Title: 5568453, Uncharacterized protein, Aedes aegypti

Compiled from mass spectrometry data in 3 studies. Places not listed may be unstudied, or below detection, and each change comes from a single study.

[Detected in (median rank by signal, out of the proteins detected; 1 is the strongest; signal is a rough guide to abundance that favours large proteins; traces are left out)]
- Aag-2 cells [#120 of 1400 (1 study)]
- Aag-2 cells (Aedes aegypti with Chikungunya virus) [#120 of 1300 (1 study)]
- embryo (Aedes aegypti with Wolbachia pipientis) [#340 of 1000 (1 study)]
- midgut [#1000 of 2900 (1 study)]
- testis (Aedes aegypti with Wolbachia pipientis) [#1500 of 2400 (1 study)]

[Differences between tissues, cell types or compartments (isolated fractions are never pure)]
- early embryo vs testis, in Aedes aegypti: 3.2x higher (n=3)